# Potassium channel, KvQLT family (kqt-1) in Caenorhabditis elegans [Q8MQC5]

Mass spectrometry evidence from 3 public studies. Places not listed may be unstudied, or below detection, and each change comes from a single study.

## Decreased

whole L1 larvae of Caenorhabditis elegans (wild type N2); UV-B (60 mJ/cm2, 6 h) vs mock treatment: 2.4x (n=5)

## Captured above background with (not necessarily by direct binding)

streptavidin pull-downs from whole-worm lysates of Caenorhabditis elegans; SUTU-7::TurboID pull-down vs rab-3 promoter TurboID control pull-down: 7.3x (n=3)
streptavidin pull-downs of biotinylated proteins from whole L4/young adult Caenorhabditis elegans MP3 strain; SUTU-7::TurboID pull-down vs SEC-61.B TurboID control: 3x (n=3)
streptavidin pull-downs of biotinylated proteins from whole L4/young adult Caenorhabditis elegans MP3 strain; SUTU-7::TurboID pull-down in maco-1 mutant vs SEC-61.B TurboID control: 4.4x (n=3)